Proteins co-purifying with N-terminally tagged ATG13 from human cells (anti-HA pull-down)

ATG13 is the adaptor subunit of the ULK1 autophagy-initiation complex. It links the ULK1 kinase to FIP200 (RB1CC1) and ATG101. ATG13 carrying an N-terminal HA-miniTurbo tag was pulled down with anti-HA antibodies from SILAC-labelled human cells and compared with an HA-miniTurbo-GFP control pull-down.

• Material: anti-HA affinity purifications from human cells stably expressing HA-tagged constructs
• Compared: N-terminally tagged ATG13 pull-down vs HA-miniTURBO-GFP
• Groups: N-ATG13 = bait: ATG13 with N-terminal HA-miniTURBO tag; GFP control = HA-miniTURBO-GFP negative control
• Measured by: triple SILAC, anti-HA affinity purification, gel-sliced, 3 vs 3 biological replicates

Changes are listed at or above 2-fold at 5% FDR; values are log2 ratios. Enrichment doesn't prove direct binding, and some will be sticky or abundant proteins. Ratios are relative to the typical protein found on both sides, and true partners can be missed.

Of 538 proteins compared, 45 were enriched.

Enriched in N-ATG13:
• PFKM ATP-dependent 6-phosphofructokinase, muscle type | +4.7, q=0.01
• ATG13 Autophagy-related protein 13 | +4.2, q=1e-05
• HSPA1B/HSPA1A Heat shock 70 kDa protein 1B | +3.8, q=9e-06
• FILIP1L Filamin A-interacting protein 1-like | +3.7, q=0.01
• UBASH3B Ubiquitin-associated and SH3 domain-containing protein B | +3.7, q=0.004
• HSPA8 Heat shock cognate 71 kDa protein | +3.6, q=1e-05
• HSPA6/HSPA7 Heat shock 70 kDa protein 6 | +3.5, q=3e-05
• STUB1 E3 ubiquitin-protein ligase CHIP | +3.4, q=0.0003
• RB1CC1 RB1-inducible coiled-coil protein 1 | +3.4, q=3e-05
• BAG5 BAG family molecular chaperone regulator 5 | +3.3, q=4e-05
• ATG101 Autophagy-related protein 101 | +3.0, q=0.005
• DNAJB4 DnaJ homolog subfamily B member 4 | +2.9, q=0.004
• BAG2 BAG family molecular chaperone regulator 2 | +2.6, q=0.001
• DNAJC7 DnaJ homolog subfamily C member 7 | +2.6, q=0.0003
• CCPG1 Cell cycle progression protein 1 | +2.5, q=0.0005
• DNAJB1 DnaJ homolog subfamily B member 1 | +2.5, q=0.02
• HSPA4 Heat shock 70 kDa protein 4 | +2.4, q=0.0004
• ULK1 Serine/threonine-protein kinase ULK1 | +2.4, q=0.005
• HSPH1 Heat shock protein 105 kDa | +2.4, q=0.0004
• DNAJA1 DnaJ homolog subfamily A member 1 | +2.3, q=0.002
• BAG3 BAG family molecular chaperone regulator 3 | +2.2, q=0.009
• RPA1 Replication protein A 70 kDa DNA-binding subunit | +2.2, q=0.004
• RPS27A/UBB/UBC Ubiquitin-ribosomal protein eS31 fusion protein | +2.0, q=0.0001
• TIMM50 Mitochondrial import inner membrane translocase subunit TIM50 | +1.9, q=0.01
• HSPA4L Heat shock 70 kDa protein 4L | +1.8, q=0.004
• DNAJB12 DnaJ homolog subfamily B member 12 | +1.8, q=0.05
• DNAJA2 DnaJ homolog subfamily A member 2 | +1.8, q=0.004
• PLOD1 Procollagen-lysine,2-oxoglutarate 5-dioxygenase 1 | +1.7, q=0.009
• HSPA9 Stress-70 protein, mitochondrial | +1.7, q=0.001
• RUVBL1 RuvB-like 1 | +1.6, q=0.002
• AIFM1 Apoptosis-inducing factor 1, mitochondrial | +1.6, q=0.005
• BLTP2 Bridge-like lipid transfer protein family member 2 | +1.5, q=0.02
• FTH1 Ferritin heavy chain | +1.5, q=0.04
• POLR2B DNA-directed RNA polymerase II subunit RPB2 | +1.5, q=0.02
• CPS1 Carbamoyl-phosphate synthase [ammonia], mitochondrial | +1.5, q=0.001
• TUBA1C Tubulin alpha-1C chain | +1.3, q=0.0003
• CCT8 T-complex protein 1 subunit theta | +1.3, q=0.05
• TUBB2A/TUBB2B Tubulin beta-2A chain | +1.3, q=0.001
• EIF2S3/EIF2S3B Eukaryotic translation initiation factor 2 subunit 3 | +1.3, q=0.02
• TUFM Elongation factor Tu, mitochondrial | +1.2, q=0.001
• CAD Multifunctional protein CAD | +1.2, q=0.02
• SQSTM1 Sequestosome-1 | +1.1, q=0.04
• TUBB4B Tubulin beta-4B chain | +1.1, q=0.002
• DYNC1H1 Cytoplasmic dynein 1 heavy chain 1 | +1.1, q=0.04
• SEC16A Protein transport protein Sec16A | +1.0, q=0.04

Much of the list is Hsp70 chaperone machinery: HSPA1A/B, HSPA8, the E3 ligase CHIP (STUB1), several DNAJ co-chaperones and the nucleotide-exchange factors BAG2, BAG3 and BAG5. FIP200, ATG101 and ULK1 co-purify as expected. Chaperone binding can partly reflect folding of an overexpressed bait, and the glycolytic enzyme PFKM at the top is unexpected for this complex.